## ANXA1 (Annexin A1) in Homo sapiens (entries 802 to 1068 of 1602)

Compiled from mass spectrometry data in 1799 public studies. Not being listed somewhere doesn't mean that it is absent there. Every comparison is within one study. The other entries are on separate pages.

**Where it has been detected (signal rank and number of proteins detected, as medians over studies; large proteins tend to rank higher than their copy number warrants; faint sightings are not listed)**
RPMI 8226 cells	#910 of 3200 (2 studies, 770 to 1000)
feces	#400 of 610 (1 study)
chronic lymphocytic leukemia cells	#1000 of 4000 (2 studies, 680 to 1400)
cerebellar cortex	#550 of 1100 (2 studies, 370 to 720)
NCM460 cells	#600 of 1300 (1 study)
cultured breast cell line	#1400 of 6900 (1 study)
SUP-T1 cells	#870 of 2700 (2 studies, 530 to 1200)
PEER cells	#980 of 3400 (1 study)
HEK293T cells (Homo sapiens with Human immunodeficiency virus 2)	#480 of 810 (1 study)
municipal wastewater influent (microbial community with Homo sapiens)	#1600 of 9000 (1 study)
iPS cells	#1500 of 7100 (2 studies, 190 to 2700)
retina	#1100 of 4100 (2 studies, 800 to 1400)
perirhinal cortex	#1200 of 4900 (1 study)
entorhinal cortex	#1200 of 4800 (1 study)
frontal cortex	#1100 of 3500 (6 studies, 840 to 1600)
pancreatic islets	#1300 of 4700 (3 studies, 1000 to 1500)
lateral ganglionic eminence	#520 of 770 (1 study)
Huh7 xenograft tumor (Homo sapiens with Mus musculus)	#1200 of 4400 (1 study)
iPSC-derived dopaminergic neurons	#1800 of 8800 (1 study)
293T cells	#1600 of 7600 (1 study)
embryonic stem cells	#1600 of 7100 (4 studies, 960 to 3900)
HEL92.1.7 cells	#1500 of 5800 (1 study)
BT-20 cells	#1500 of 6000 (2 studies, 1400 to 1600)
293T cells (Homo sapiens with Severe acute respiratory syndrome coronavirus 2)	#1700 of 7600 (1 study)
intervertebral disc (Homo sapiens with Mycobacterium tuberculosis)	#720 of 1400 (1 study)
SD-1 cells	#1500 of 5700 (1 study)
occipital cortex	#1200 of 3800 (1 study)
jejunal enterocytes	#1600 of 6200 (1 study)
medulla oblongata	#1100 of 2900 (1 study)
B-ALL cells	#890 of 1800 (1 study)
middle temporal gyrus	#1200 of 3200 (1 study)
LNCaP AI cells	#1800 of 6700 (1 study)
NCI-H929 cells	#2000 of 8500 (1 study)
Merkel cell carcinoma xenograft tumor (Homo sapiens with Mus musculus)	#2300 of 11000 (1 study)
SW1463 cells	#2100 of 8600 (1 study)
temporal lobe	#1400 of 3800 (1 study)
Huh7 cells (Homo sapiens with Severe acute respiratory syndrome coronavirus 2)	#1700 of 5900 (2 studies, 350 to 3100)
cortical organoids	#1600 of 4800 (5 studies, 240 to 4000)
NT2-D1 cells	#1700 of 4800 (1 study)
B cells	#1300 of 2900 (3 studies, 640 to 3600)
amygdala	#1000 of 1700 (1 study)
UPMM3 cells	#1400 of 3200 (1 study)
cerebellum	#1500 of 3700 (5 studies, 1200 to 2000)
MCF-7 cells	#1600 of 4000 (17 studies, middle half 920 to 2900)
LP-1 cells	#2200 of 8100 (1 study)
iPSC-derived neural stem cells (Homo sapiens with Dengue virus)	#960 of 1500 (1 study)
T-ALL cells	#1700 of 4800 (2 studies, 530 to 2900)
prostate tumor xenograft	#970 of 1500 (1 study)
OCI-AML3 cells	#1600 of 4300 (3 studies, 800 to 2300)
MCF7 and T47D cells	#2200 of 7400 (1 study)
differentiated neural progenitor cells	#1900 of 5900 (1 study)
HEK293T cells	#1900 of 5500 (24 studies, middle half 1300 to 2700)
induced hepatocytes	#2000 of 5900 (1 study)
sensorimotor cortex	#1500 of 3200 (1 study)
pheochromocytoma cells	#1600 of 3600 (1 study)
iPSC-derived neurons	#2100 of 6600 (3 studies, 1700 to 5500)
parietal cortex	#1600 of 3700 (1 study)
feces (microbial community with Homo sapiens)	#1100 of 1600 (1 study)
bone marrow reticulocytes	#1100 of 1700 (1 study)
pluripotent stem cell-derived neurons	#1800 of 4100 (1 study)
Purkinje cells	#1600 of 3400 (1 study)
blood platelets	#1700 of 3700 (2 studies, 1300 to 2100)
T2 cells	#1900 of 4700 (1 study)
substantia nigra	#2000 of 4800 (3 studies, 1000 to 3000)
EOL-1 cells	#2200 of 5900 (1 study)
dentate gyrus	#2000 of 4900 (1 study)
T-REx-293 cells	#2400 of 7100 (2 studies, 1900 to 3000)
platelets	#1700 of 3300 (6 studies, 1100 to 2100)
KBM-7 cells	#2600 of 7500 (1 study)
CHME3 cells	#1900 of 3800 (1 study)
prostate tumor orthograft (Homo sapiens with Mus musculus)	#1700 of 3000 (1 study)
diffuse intrinsic pontine glioma cells	#1800 of 3300 (1 study)
SK-N-BE(2) cells	#2600 of 6800 (2 studies, 2400 to 2800)
motor cortex	#1800 of 3000 (1 study)
A2780 cells	#2300 of 4900 (3 studies, 990 to 4000)
temporal cortex	#2300 of 4800 (2 studies, 2100 to 2500)
MDA-MB-415 cells	#2200 of 4000 (1 study)
Flp-In T-REx 293 cells	#3200 of 8300 (1 study)
hippocampal graft (Homo sapiens with Mus musculus)	#3300 of 7600 (1 study)
induced neurons	#3200 of 6900 (4 studies, 540 to 4500)
MM.1S cells	#3100 of 6400 (4 studies, 270 to 5200)
Flp-In 293 cells	#3500 of 7700 (1 study)
induced pluripotent stem cells	#3500 of 7400 (12 studies, middle half 1400 to 4200)
hepatocytes	#3100 of 4800 (2 studies, 2800 to 3500)
D283 Med cells	#4600 of 9600 (1 study)
JJN-3 cells	#4900 of 8400 (1 study)
Huh7 cells (Homo sapiens with MERS coronavirus)	#4600 of 6900 (1 study)
OPM-2 cells	#5200 of 8100 (1 study)
mammary xenograft tumor (Homo sapiens with Mus musculus)	#5400 of 8100 (1 study)

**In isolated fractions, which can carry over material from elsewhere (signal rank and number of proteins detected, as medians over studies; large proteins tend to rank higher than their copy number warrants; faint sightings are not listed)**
MIA PaCa-2 cells, membranes	#2 of 2300 (1 study)
iPSC-derived astrocytes, extracellular vesicles (Homo sapiens with JC polyomavirus)	#3 of 3600 (1 study)
U-87 MG cells, extracellular vesicles	#1 of 210 (1 study)
iPSC-derived astrocytes, extracellular vesicles	#6 of 3600 (1 study)
seminal plasma, extracellular vesicles	#5 of 2200 (1 study)
SK-N-AS cells, plasma membrane	#7 of 4400 (1 study)
DOK cells, migrasomes	#6 of 2300 (1 study)
NCI-H358 cells in decellularized lung scaffold, extracellular matrix extract (Homo sapiens with Rattus norvegicus)	#11 of 3000 (1 study)
neutrophils, cytosol	#6 of 980 (2 studies, 4 to 9)
adipocytes, extracellular vesicles	#7 of 920 (1 study)
aortic valve, extracellular vesicles	#7 of 900 (1 study)
PLB-985 cells, extracellular vesicles	#11 of 1500 (1 study)
foreskin fibroblasts, cytoplasm	#22 of 5900 (1 study)
HIPEC cells, extracellular vesicles (Homo sapiens with Human betaherpesvirus 5)	#14 of 2300 (1 study)
PLB-985 cells, extracellular vesicles (Homo sapiens with Aspergillus fumigatus)	#12 of 1500 (1 study)
bronchial epithelial cells, mucus	#22 of 4000 (1 study)
MDA-MB-231 cells, cytosol	#23 of 4200 (1 study)
HIPEC cells, extracellular vesicles	#17 of 2200 (1 study)
fibroblasts, mitochondria-enriched membranes	#20 of 3100 (1 study)
dermal fibroblasts, microfibrils	#6 of 270 (1 study)
glioma cells, extracellular vesicles	#12 of 980 (1 study)
LAPC-4 cells, extracellular vesicles	#29 of 5600 (1 study)
engineered vascular tissue, soluble extract	#37 of 8100 (1 study)
HCC4011 cells, culture medium	#12 of 850 (1 study)
cerebrospinal fluid, extracellular vesicles	#9 of 470 (1 study)
appendix, lysosome-enriched fraction	#23 of 2100 (1 study)
MDA-MB-231 cells, sheddome supernatant	#23 of 2100 (1 study)
umbilical vein endothelial cells, mitochondria	#29 of 2900 (1 study)
A549 cells, culture medium	#26 of 2300 (2 studies, 26 to 27)
COLO 205 cells, extracellular vesicles	#26 of 2100 (1 study)
BEAS-2B cells, cytoplasm	#36 of 3800 (1 study)
lung, soluble fraction	#28 of 2300 (1 study)
carotid atherosclerotic plaque, extracellular vesicles	#18 of 980 (2 studies, 13 to 24)
MCF10A cells, extracellular vesicles	#17 of 820 (4 studies, 14 to 210)
rhabdomyosarcoma cells, membranes	#40 of 4500 (1 study)
trophectoderm stem cells, extracellular vesicles	#29 of 2300 (1 study)
umbilical vein endothelial cells, mitochondria (Homo sapiens with Acinetobacter baumannii)	#33 of 2600 (1 study)
salivary pellicle, pellicle	#14 of 450 (1 study)
skin, amyloid fibril extract	#29 of 1900 (1 study)
HUVEC, culture medium	#39 of 3100 (1 study)
amniotic fluid, extracellular vesicles	#41 of 3400 (3 studies, 4 to 47)
natural killer cells, extracellular vesicles	#19 of 700 (1 study)
CD4+ T cells, extracellular vesicles	#24 of 1000 (1 study)
A549 cells, cytosol	#11 of 210 (1 study)
16HBE14o- cells, microvesicles (Homo sapiens with Mycobacteroides abscessus)	#52 of 4500 (1 study)
AC16 cells, extracellular vesicles	#35 of 2000 (1 study)
16HBE14o- cells, microvesicles	#48 of 3800 (1 study)
regulatory T cells, extracellular vesicles	#23 of 840 (1 study)
pancreatic cancer cell lines, culture medium	#43 of 2900 (2 studies, 28 to 58)
endothelial cell-pericyte junctions, cell-cell junctions	#20 of 630 (1 study)
HCT116 cells, membranes	#44 of 3100 (2 studies, 19 to 70)
IMR-90 cells, soluble fraction	#70 of 7100 (1 study)
CD8+ T cells, extracellular vesicles	#20 of 580 (1 study)
breast adipose tissue, extracellular vesicles	#42 of 2300 (1 study)
vascular smooth muscle cells, extracellular vesicles	#42 of 2300 (2 studies, 19 to 66)
virions (Human betaherpesvirus 5 with Homo sapiens)	#42 of 2300 (2 studies, 32 to 53)
salivary pellicle, 3-min pellicle	#17 of 350 (1 study)
HPDE cells, culture medium	#40 of 2000 (1 study)
stromal vascular fraction, extracellular vesicles	#18 of 390 (1 study)
SK-OV-3 cells, extracellular vesicles	#31 of 1200 (1 study)
ascites, extracellular vesicles	#35 of 1500 (1 study)
nasal epithelial cells, mucus	#58 of 4000 (1 study)
endothelial cells, extracellular vesicles	#31 of 1100 (1 study)
fibroblasts, cytosol (Homo sapiens with Murine respirovirus)	#72 of 5900 (1 study)
fibroblasts, cytosol	#73 of 6100 (1 study)
LS1034 cells, culture medium	#71 of 5700 (1 study)
saliva, extracellular vesicles	#29 of 900 (2 studies, 16 to 42)
myoblasts, membranes	#54 of 3000 (1 study)
skin fibroblasts, extracellular vesicles	#23 of 520 (1 study)
glioblastoma cells, mitochondria-associated membranes	#89 of 7500 (1 study)
pancreatic cancer cell lines, cell surface	#62 of 3600 (1 study)
trophectoderm stem cells, cell surface	#33 of 1000 (1 study)
MDA-MB-231 cells, extracellular vesicles	#36 of 1200 (9 studies, middle half 21 to 58)
U2OS cells, mitochondria-enriched membranes	#65 of 3900 (1 study)
lung adenocarcinoma cell lines, membranes	#51 of 2200 (1 study)
brain microvascular endothelial cells, extracellular vesicles	#43 of 1500 (3 studies, 38 to 250)
SiHa cells, cytoplasm	#52 of 2200 (1 study)
K562 cells, NP-40-soluble fraction	#84 of 5400 (1 study)
circulating angiogenic cells, culture medium	#40 of 1100 (1 study)
HBEC34-KT cells, culture medium	#45 of 1400 (1 study)
A549 cells, cytosol (Homo sapiens with Influenza A virus)	#19 of 240 (1 study)
KG-1a cells, SMA-resistant membranes	#64 of 2700 (1 study)
ARPE-19 cells, extracellular vesicles	#53 of 1700 (1 study)
RL95-2 cells, extracellular vesicles	#49 of 1400 (1 study)
H1299 cells, extracellular vesicles	#33 of 640 (1 study)
adipocytes, mitochondria	#61 of 2000 (1 study)
HPDE H6c7 cells, culture medium	#31 of 510 (1 study)
primary NK cells, extracellular vesicles	#58 of 1700 (1 study)
endothelial cells, soluble fraction	#32 of 530 (1 study)
placenta, extracellular matrix	#47 of 1100 (1 study)
pancreatic cancer cell lines, nucleus	#76 of 2800 (1 study)
MDA-MB-231 cells, membranes	#96 of 4300 (1 study)
HaCaT cells, culture medium	#49 of 1100 (3 studies, 27 to 290)
NCI-H358 tumoroids, extracellular matrix extract	#74 of 2500 (1 study)
bronchoalveolar lavage fluid, depleted of abundant proteins	#52 of 1200 (2 studies, 50 to 54)
wound fluid, peptide fraction (<30 kDa filtrate)	#45 of 840 (1 study)
HUVEC, extracellular matrix deposit	#64 of 1700 (1 study)
CD14+ monocytes, cell surface	#35 of 500 (1 study)
BxPC-3 cells, extracellular vesicles (Homo sapiens with Rattus norvegicus)	#49 of 960 (1 study)
stomach, ultrafiltrate below 10 kDa	#65 of 1700 (1 study)
fibroblasts, virions (human cytomegalovirus with Homo sapiens)	#32 of 400 (1 study)
bronchial epithelial cells, apical secretome	#36 of 500 (1 study)
YTS-1 cells, extracellular vesicles	#33 of 410 (1 study)
articular cartilage explants, culture medium	#35 of 460 (1 study)
K562 cells, extracellular vesicles	#68 of 1700 (2 studies, 8 to 130)
LN-308 cells, culture medium	#54 of 1100 (1 study)
aorta, whole extract	#59 of 1200 (1 study)
H2228 cells, culture medium	#62 of 1300 (1 study)
placental mesenchymal stromal cells, extracellular vesicles	#51 of 880 (1 study)
Ewing sarcoma xenograft tumors, plasma membrane (Homo sapiens with Mus musculus)	#76 of 1800 (1 study)
aorta, heparin cation exchange peak	#77 of 1900 (1 study)
MRC-5 cells, membranes	#76 of 1800 (2 studies, 69 to 84)
MRC-5 cells, extracellular vesicles	#52 of 830 (1 study)
HCT116 cells, cytoplasm	#98 of 3000 (2 studies, 47 to 150)
dermis, salt-extractable matrix	#46 of 640 (1 study)
breast cancer bone metastatic cells, Dact1 condensates	#60 of 1100 (1 study)
palmar fascia, culture medium	#22 of 140 (1 study)
keratinocytes, integrin adhesion complexes	#73 of 1500 (1 study)
glioblastoma CUSA fluid, <10 kDa fraction	#15 of 57 (1 study)
skin, cellular extract	#77 of 1500 (1 study)
BxPC-3 cells, extracellular vesicles	#120 of 3600 (2 studies, 40 to 210)
amniotic epithelial cells, culture medium	#61 of 890 (1 study)
dermis, guanidine-extractable matrix	#24 of 140 (1 study)
A549 cells, early endosomes (Homo sapiens with Influenza A virus)	#180 of 7400 (1 study)
HT-29 cells, extracellular vesicles	#100 of 2300 (1 study)
lung, extracellular vesicles	#90 of 1800 (1 study)
ASC52telo cells, extracellular vesicles	#130 of 3700 (1 study)
anterior tibialis tendon, interfascicular matrix	#23 of 110 (1 study)
A549 cells, late endosomes (Homo sapiens with Influenza A virus)	#190 of 7200 (1 study)
white matter, extracellular vesicles	#130 of 3500 (1 study)
dental pulp stem cells, culture medium	#110 of 2300 (1 study)
omentum, extracellular matrix	#60 of 730 (1 study)
induced pluripotent stem cells, culture medium	#90 of 1600 (1 study)
prostate cancer cells, culture medium	#140 of 3600 (2 studies, 100 to 180)
MEG-01 cells, secretome	#110 of 2300 (1 study)
iPSC-derived astrocytes, culture medium	#130 of 3100 (1 study)
HCT116 cells, extracellular vesicles	#82 of 1200 (2 studies, 19 to 140)
OE21 cells, culture medium	#83 of 1200 (1 study)
brain microvascular endothelial cells, extracellular vesicles (Homo sapiens with Escherichia coli)	#83 of 1200 (1 study)
U2OS cells, mitochondrial membranes	#140 of 3600 (1 study)
cancer-associated fibroblasts, culture medium	#120 of 2300 (2 studies, 99 to 140)
aortic valve, core matrisome extract	#69 of 740 (1 study)
Achilles tendon, interfascicular matrix	#25 of 95 (1 study)
MDS-L cells, nucleus	#130 of 2400 (1 study)
engineered vascular tissue, ECM-enriched extract (guanidine)	#230 of 7800 (1 study)
A3.01 cells, extracellular vesicles	#73 of 770 (1 study)
HCC4006 cells, culture medium	#78 of 850 (1 study)
SK-MEL-147 cells, extracellular vesicles	#60 of 500 (1 study)
umbilical cord mesenchymal stem cells, extracellular vesicles	#30 of 120 (1 study)
kidney organoids, cell surface	#51 of 350 (1 study)
HT-1197 cells, amyloid fraction	#110 of 1500 (1 study)
neutrophils, neutrophil extracellular traps	#57 of 400 (2 studies, 29 to 85)
iPSC-derived cardiac fibroblast matrix, decellularized extracellular matrix	#220 of 5700 (1 study)
U2OS cells, SDS-insoluble fraction	#91 of 1000 (1 study)
Jurkat cells, SMA-resistant membranes	#110 of 1500 (1 study)
MDA-MB-468 cells, culture medium	#140 of 2400 (1 study)
stem cells from human exfoliated deciduous teeth, culture medium	#140 of 2100 (1 study)
Capan-2 cells, culture medium	#70 of 560 (1 study)
RPE1 cells, DNA-protein cross-links	#140 of 2200 (1 study)
HUVEC, extracellular vesicles (Homo sapiens with Zika virus)	#78 of 660 (1 study)
WI-26 fibroblasts, culture medium	#140 of 2000 (1 study)
musculoskeletal amyloidoma, Congo red-positive regions	#49 of 260 (1 study)
spinal cord, synaptoneurosomes	#230 of 5500 (1 study)
IMR-90 cells, lysosomes	#110 of 1300 (1 study)
HCT116 cells, nucleus	#170 of 3100 (4 studies, 63 to 240)
keratinocytes, culture medium	#120 of 1400 (2 studies, 46 to 190)
metastatic melanoma tissue, extracellular vesicles	#260 of 6000 (1 study)
kidney machine perfusate, depleted of abundant proteins	#81 of 600 (1 study)
NALM-6 cells, SMA-resistant membranes	#80 of 580 (1 study)
RPE1 cells, chromatin	#230 of 4600 (1 study)
brain, extracellular vesicles	#170 of 2400 (2 studies, 45 to 290)
HS-5 cells, culture medium	#150 of 1900 (1 study)
colorectal cancer cell lines, culture medium	#220 of 4100 (1 study)
cardiac progenitor cells, extracellular vesicles	#110 of 960 (2 studies, 93 to 130)
BJ fibroblasts, protein aggregates	#140 of 1500 (1 study)
lung cancer cell lines, culture medium	#230 of 4100 (1 study)
MHCC97L cells, culture medium	#120 of 1100 (1 study)
HPDE6-C7 cells, cell-derived extracellular matrix	#89 of 570 (1 study)